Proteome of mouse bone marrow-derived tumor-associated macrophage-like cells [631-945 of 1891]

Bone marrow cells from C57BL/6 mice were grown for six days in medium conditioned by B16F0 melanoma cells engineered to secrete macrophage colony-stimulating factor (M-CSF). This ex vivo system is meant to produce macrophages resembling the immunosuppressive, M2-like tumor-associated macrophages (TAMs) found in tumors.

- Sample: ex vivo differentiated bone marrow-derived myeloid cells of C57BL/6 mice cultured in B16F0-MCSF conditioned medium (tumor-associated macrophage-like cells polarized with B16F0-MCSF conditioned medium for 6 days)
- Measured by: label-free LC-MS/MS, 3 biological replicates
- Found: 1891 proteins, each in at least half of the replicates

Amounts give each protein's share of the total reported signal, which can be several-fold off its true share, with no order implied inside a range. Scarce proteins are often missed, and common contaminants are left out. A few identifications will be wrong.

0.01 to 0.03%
gene_name	protein
Abi1	Abl interactor 1
Acads	Short-chain specific acyl-CoA dehydrogenase, mitochondrial
Add3	Gamma-adducin
Adpgk	ADP-dependent glucokinase
Adss1	Adenylosuccinate synthetase isozyme 1
Adss2	Adenylosuccinate synthetase isozyme 2
Agps	Alkyldihydroxyacetonephosphate synthase, peroxisomal
Aifm1	Apoptosis-inducing factor 1, mitochondrial
Akr1b8	Aldose reductase-related protein 2
Alcam	CD166 antigen
Aldh18a1	Delta-1-pyrroline-5-carboxylate synthase
Aldh1b1	Aldehyde dehydrogenase X, mitochondrial
Aldh3b1	Aldehyde dehydrogenase family 3 member B1
Ap1b1	AP-1 complex subunit beta-1
Ap2a2	AP-2 complex subunit alpha-2
Ap2m1	AP-2 complex subunit mu
Api5	Apoptosis inhibitor 5
Apobr	Apolipoprotein B receptor
Arap1	Arf-GAP with Rho-GAP domain, ANK repeat and PH domain-containing protein 1
Arhgap1	Rho GTPase-activating protein 1
Arl6ip5	PRA1 family protein 3
Arl8a	ADP-ribosylation factor-like protein 8A
Arsa	Arylsulfatase A
Atp5f1c	ATP synthase F(1) complex subunit gamma, mitochondrial
Atp5me	ATP synthase F(0) complex subunit e, mitochondrial
Atp6v1c1	V-type proton ATPase subunit C 1
Atp6v1d	V-type proton ATPase subunit D
Atp6v1f	V-type proton ATPase subunit F
Atp6v1g1	V-type proton ATPase subunit G 1
B2m	Beta-2-microglobulin
Banf1	Barrier-to-autointegration factor
Bax	Apoptosis regulator BAX
Bin1	Myc box-dependent-interacting protein 1
C4b	Complement C4-B
C5ar1	C5a anaphylatoxin chemotactic receptor 1
Calm1	Calmodulin-1
Capn2	Calpain-2 catalytic subunit
Caprin1	Caprin-1
Cars1	Cysteine--tRNA ligase, cytoplasmic
Cd47	Leukocyte surface antigen CD47
Celf2	CUGBP Elav-like family member 2
Celsr2	Cadherin EGF LAG seven-pass G-type receptor 2
Cep250	Centrosome-associated protein CEP250
Chmp4b	Charged multivesicular body protein 4b
Clec10a	C-type lectin domain family 10 member A
Clic4	Chloride intracellular channel protein 4
Clpp	ATP-dependent Clp protease proteolytic subunit, mitochondrial
Colgalt1	Procollagen galactosyltransferase 1
Copb1	Coatomer subunit beta
Copg1	Coatomer subunit gamma-1
Coro7	Coronin-7
Cox6a1	Cytochrome c oxidase subunit 6A1, mitochondrial
Cpne3	Copine-3
Crip1	Cysteine-rich protein 1
Cstb	Cystatin-B
Ctsg	Cathepsin G
Ctsh	Pro-cathepsin H
Cux1	Protein CASP
Cyb5b	Cytochrome b5 type B
Cyba	Cytochrome b-245 light chain
Cyfip1	Cytoplasmic FMR1-interacting protein 1
Dbi	Acyl-CoA-binding protein
Dctn2	Dynactin subunit 2
Ddt	D-dopachrome decarboxylase
Ddx39a	ATP-dependent RNA helicase DDX39A
Dhx58	ATP-dependent RNA helicase DHX58
Dlat	Dihydrolipoyllysine-residue acetyltransferase component of pyruvate dehydrogenase complex, mitochondrial
Dnm2	Dynamin-2
Dpp7	Dipeptidyl peptidase 2
Eif2s1	Eukaryotic translation initiation factor 2 subunit 1
Eif3c	Eukaryotic translation initiation factor 3 subunit C
Eif3l	Eukaryotic translation initiation factor 3 subunit L
Eif4b	Eukaryotic translation initiation factor 4B
Eif4g1	Eukaryotic translation initiation factor 4 gamma 1
Eif4g2	Eukaryotic translation initiation factor 4 gamma 2
Eif6	Eukaryotic translation initiation factor 6
Elavl1	ELAV-like protein 1
Emb	Embigin
Ephx1	Epoxide hydrolase 1
Eprs1	Bifunctional glutamate/proline--tRNA ligase
Ethe1	Persulfide dioxygenase ETHE1, mitochondrial
Fasn	Fatty acid synthase
Fau	Ubiquitin-like FUBI-ribosomal protein eS30 fusion protein
Fbl	rRNA 2'-O-methyltransferase fibrillarin
Fkbp1a	Peptidyl-prolyl cis-trans isomerase FKBP1A
Fubp1	Far upstream element-binding protein 1
Gatm	Glycine amidinotransferase, mitochondrial
Gba1	Lysosomal acid glucosylceramidase
Get3	ATPase GET3
Ggh	Gamma-glutamyl hydrolase
Gigyf2	GRB10-interacting GYF protein 2
Gla	Alpha-galactosidase A
Gpsm3	G-protein-signaling modulator 3
Grpel1	GrpE protein homolog 1, mitochondrial
Gspt1	Eukaryotic peptide chain release factor GTP-binding subunit ERF3A
H1-1	Histone H1.1
H1-4	Histone H1.4
Hadh	Hydroxyacyl-coenzyme A dehydrogenase, mitochondrial
Hars1	Histidine--tRNA ligase, cytoplasmic
Hdac1	Histone deacetylase 1
Hdlbp	Vigilin
Hint1	Adenosine 5'-monophosphoramidase HINT1
Hmga1	High mobility group protein HMG-I/HMG-Y
Hnrnpa0	Heterogeneous nuclear ribonucleoprotein A0
Hnrnpd	Heterogeneous nuclear ribonucleoprotein D0
Hnrnph2	Heterogeneous nuclear ribonucleoprotein H2
Hnrnpul2	Heterogeneous nuclear ribonucleoprotein U-like protein 2
Htra2	Serine protease HTRA2, mitochondrial
Iars1	Isoleucine--tRNA ligase, cytoplasmic
Il16	Pro-interleukin-16
Ilk	Scaffold protein ILK
Kars1	Lysine--tRNA ligase
Lamtor1	Ragulator complex protein LAMTOR1
Lamtor3	Ragulator complex protein LAMTOR3
Lamtor4	Ragulator complex protein LAMTOR4
Lars1	Leucine--tRNA ligase, cytoplasmic
Lgals9	Galectin-9
Lmnb2	Lamin-B2
Lonp1	Lon protease homolog, mitochondrial
Lpl	Lipoprotein lipase
Lrpap1	Alpha-2-macroglobulin receptor-associated protein
Lrpprc	Leucine-rich PPR motif-containing protein, mitochondrial
Lyn	Tyrosine-protein kinase Lyn
Map4	Microtubule-associated protein 4
Mapk1	Mitogen-activated protein kinase 1
Mcm7	DNA replication licensing factor MCM7
Me2	NAD-dependent malic enzyme, mitochondrial
Mthfd1	C-1-tetrahydrofolate synthase, cytoplasmic
Mthfd1l	Monofunctional C1-tetrahydrofolate synthase, mitochondrial
Mybbp1a	Myb-binding protein 1A
Myh6	Myosin-6
Myo1c	Unconventional myosin-Ic
Myo1f	Unconventional myosin-If
Nampt	Nicotinamide phosphoribosyltransferase
Nans	N-acetylneuraminate-9-phosphate synthase
Nars1	Asparagine--tRNA ligase, cytoplasmic
Nat10	RNA cytidine acetyltransferase
Ndufa4	Cytochrome c oxidase subunit NDUFA4
Ndufa8	NADH dehydrogenase [ubiquinone] 1 alpha subcomplex subunit 8
Ndufa9	NADH dehydrogenase [ubiquinone] 1 alpha subcomplex subunit 9, mitochondrial
Nme2	Nucleoside diphosphate kinase B
Nmt1	Glycylpeptide N-tetradecanoyltransferase 1
Nras	GTPase NRas
Ola1	Obg-like ATPase 1
Pak2	Serine/threonine-protein kinase PAK 2
Park7	Parkinson disease protein 7 homolog
Parp1	Poly [ADP-ribose] polymerase 1
Pcca	Propionyl-CoA carboxylase alpha chain, mitochondrial
Pdcd6	Programmed cell death protein 6
Pgm1	Phosphoglucomutase-1
Pitpna	Phosphatidylinositol transfer protein alpha isoform
Pld1	Phospholipase D1
Plek	Pleckstrin
Plin2	Perilipin-2
Ppp1cb	Serine/threonine-protein phosphatase PP1-beta catalytic subunit
Ppp2cb	Serine/threonine-protein phosphatase 2A catalytic subunit beta isoform
Prep	Prolyl endopeptidase
Prg2	Bone marrow proteoglycan
Prkacb	cAMP-dependent protein kinase catalytic subunit beta
Prkcd	Protein kinase C delta type
Prpf8	Pre-mRNA-processing-splicing factor 8
Prps1	Ribose-phosphate pyrophosphokinase 1
Psmb2	Proteasome subunit beta type-2
Psmb7	Proteasome subunit beta type-7
Psmc1	26S proteasome regulatory subunit 4
Psmc5	26S proteasome regulatory subunit 8
Psmd1	26S proteasome non-ATPase regulatory subunit 1
Psmd11	26S proteasome non-ATPase regulatory subunit 11
Psmd12	26S proteasome non-ATPase regulatory subunit 12
Psmd13	26S proteasome non-ATPase regulatory subunit 13
Psmd14	26S proteasome non-ATPase regulatory subunit 14
Psmd4	26S proteasome non-ATPase regulatory subunit 4
Ptma	Prothymosin alpha
Rab21	Ras-related protein Rab-21
Rab6a	Ras-related protein Rab-6A
Rab8b	Ras-related protein Rab-8B
Rac1	Ras-related C3 botulinum toxin substrate 1
Rars1	Arginine--tRNA ligase, cytoplasmic
Rbbp4	Histone-binding protein RBBP4
Rbbp7	Histone-binding protein RBBP7
Rbm14	RNA-binding protein 14
Rbm39	RNA-binding protein 39
Rbm46	Probable RNA-binding protein 46
Rbmxl1	RNA binding motif protein, X-linked-like-1
Retnlg	Resistin-like gamma
Rnf213	E3 ubiquitin-protein ligase RNF213
Rpl13	Large ribosomal subunit protein eL13
Rpl15	Large ribosomal subunit protein eL15
Rpl17	Large ribosomal subunit protein uL22
Rpl18	Large ribosomal subunit protein eL18
Rpl21	Large ribosomal subunit protein eL21
Rpl24	Large ribosomal subunit protein eL24
Rpl27	Large ribosomal subunit protein eL27
Rpl32	Large ribosomal subunit protein eL32
Rpl6	Large ribosomal subunit protein eL6
Rps11	Small ribosomal subunit protein uS17
Rps13	Small ribosomal subunit protein uS15
Rps23	Small ribosomal subunit protein uS12
Rps29	Small ribosomal subunit protein uS14
Rps6ka4	Ribosomal protein S6 kinase alpha-4
Rps9	Small ribosomal subunit protein uS4
Ruvbl1	RuvB-like 1
Ruvbl2	RuvB-like 2
Scamp2	Secretory carrier-associated membrane protein 2
Scpep1	Retinoid-inducible serine carboxypeptidase
Septin7	Septin-7
Septin9	Septin-9
Slc25a24	Mitochondrial adenyl nucleotide antiporter SLC25A24
Slc25a4	ADP/ATP translocase 1
Smpdl3a	Cyclic GMP-AMP phosphodiesterase SMPDL3A
Snrnp200	U5 small nuclear ribonucleoprotein 200 kDa helicase
Snrpb	Small nuclear ribonucleoprotein-associated protein B
Snrpd1	Small nuclear ribonucleoprotein Sm D1
Snrpd2	Small nuclear ribonucleoprotein Sm D2
Snrpd3	Small nuclear ribonucleoprotein Sm D3
Snrpg	Small nuclear ribonucleoprotein G
Spcs2	Signal peptidase complex subunit 2
Sptbn1	Spectrin beta chain, non-erythrocytic 1
Sri	Sorcin
Srsf1	Serine/arginine-rich splicing factor 1
Srsf10	Serine/arginine-rich splicing factor 10
Srsf2	Serine/arginine-rich splicing factor 2
Srsf6	Serine/arginine-rich splicing factor 6
Ssb	Lupus La protein homolog
Stk4	Serine/threonine-protein kinase 4
Stoml2	Stomatin-like protein 2, mitochondrial
Stxbp2	Syntaxin-binding protein 2
Sucla2	Succinate--CoA ligase [ADP-forming] subunit beta, mitochondrial
Syk	Tyrosine-protein kinase SYK
Tbcd	Tubulin-specific chaperone D
Thrap3	Thyroid hormone receptor-associated protein 3
Tmed5	Transmembrane emp24 domain-containing protein 5
Tmem43	Transmembrane protein 43
Tmsb10	Thymosin beta-10
Trap1	Heat shock protein 75 kDa, mitochondrial
Twf2	Twinfilin-2
Txndc5	Thioredoxin domain-containing protein 5
Txnrd1	Thioredoxin reductase 1, cytoplasmic
U2af2	Splicing factor U2AF 65 kDa subunit
Uba2	SUMO-activating enzyme subunit 2
Uba6	Ubiquitin-like modifier-activating enzyme 6
Uchl1	Ubiquitin carboxyl-terminal hydrolase isozyme L1
Uqcrb	Cytochrome b-c1 complex subunit 7
Uqcrfs1	Cytochrome b-c1 complex subunit Rieske, mitochondrial
Uso1	General vesicular transport factor p115
Vamp3	Vesicle-associated membrane protein 3
Vps29	Vacuolar protein sorting-associated protein 29
Vsir	V-type immunoglobulin domain-containing suppressor of T-cell activation
Xdh	Xanthine dehydrogenase/oxidase
Xpnpep1	Xaa-Pro aminopeptidase 1
Xpo1	Exportin-1
Ybx1	Y-box-binding protein 1

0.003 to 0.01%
gene_name	description
Acadsb	Short/branched chain specific acyl-CoA dehydrogenase, mitochondrial
Aimp1	Aminoacyl tRNA synthase complex-interacting multifunctional protein 1
Alg5	Dolichyl-phosphate beta-glucosyltransferase
Atad3a	ATPase family AAA domain-containing protein 3A
Bzw1	eIF5-mimic protein 2
Calu	Calumenin
Cox5b	Cytochrome c oxidase subunit 5B, mitochondrial
Cpt2	Carnitine O-palmitoyltransferase 2, mitochondrial
Ddb1	DNA damage-binding protein 1
Ddx1	ATP-dependent RNA helicase DDX1
Ddx46	Probable ATP-dependent RNA helicase DDX46
Dhx15	ATP-dependent RNA helicase DHX15
Eif1a	Eukaryotic translation initiation factor 1A
Erap1	Endoplasmic reticulum aminopeptidase 1
Erh	Enhancer of rudimentary homolog
Flii	Protein flightless-1 homolog
Fyb1	FYN-binding protein 1
Gaa	Lysosomal alpha-glucosidase
Glg1	Golgi apparatus protein 1
Grb2	Growth factor receptor-bound protein 2
Hdgf	Hepatoma-derived growth factor
Hectd1	E3 ubiquitin-protein ligase HECTD1
Impdh2	Inosine-5'-monophosphate dehydrogenase 2
Lilrb4a	Leukocyte immunoglobulin-like receptor subfamily B member 4A
Lnpep	Leucyl-cystinyl aminopeptidase
Mbnl1	Muscleblind-like protein 1
Mcm5	DNA replication licensing factor MCM5
Nasp	Nuclear autoantigenic sperm protein
Nherf1	Na(+)/H(+) exchange regulatory cofactor NHE-RF1
Nsun2	RNA cytosine C(5)-methyltransferase NSUN2
Nudt21	Cleavage and polyadenylation specificity factor subunit 5
Numa1	Nuclear mitotic apparatus protein 1
Pfdn2	Prefoldin subunit 2
Pfkl	ATP-dependent 6-phosphofructokinase, liver type
Pglyrp1	Peptidoglycan recognition protein 1
Picalm	Phosphatidylinositol-binding clathrin assembly protein
Prkcsh	Glucosidase 2 subunit beta
Psmd5	26S proteasome non-ATPase regulatory subunit 5
Ptpa	Serine/threonine-protein phosphatase 2A activator
Ptrh2	Peptidyl-tRNA hydrolase 2, mitochondrial
Rap1a	Ras-related protein Rap-1A
Rfc2	Replication factor C subunit 2
Rpl35	Large ribosomal subunit protein uL29
Sars1	Serine--tRNA ligase, cytoplasmic
Sart3	Spliceosome associated factor 3, U4/U6 recycling protein
Scamp1	Secretory carrier-associated membrane protein 1
Sec22b	Vesicle-trafficking protein SEC22b
Sec61b	Protein transport protein Sec61 subunit beta
Sf1	Splicing factor 1
Skap2	Src kinase-associated phosphoprotein 2
Snap29	Synaptosomal-associated protein 29
Sqstm1	Sequestosome-1
Srp54	Signal recognition particle subunit SRP54
Stard9	StAR-related lipid transfer protein 9
Stt3a	Dolichyl-diphosphooligosaccharide--protein glycosyltransferase subunit STT3A
Sugt1	Protein SGT1 homolog
Ttn	Titin
U2af1	Splicing factor U2AF 35 kDa subunit
Ube2i	SUMO-conjugating enzyme UBC9
Usp9x	Ubiquitin carboxyl-terminal hydrolase 9X
Vps13c	Intermembrane lipid transfer protein VPS13C
Vps26a	Vacuolar protein sorting-associated protein 26A
Zmpste24	CAAX prenyl protease 1 homolog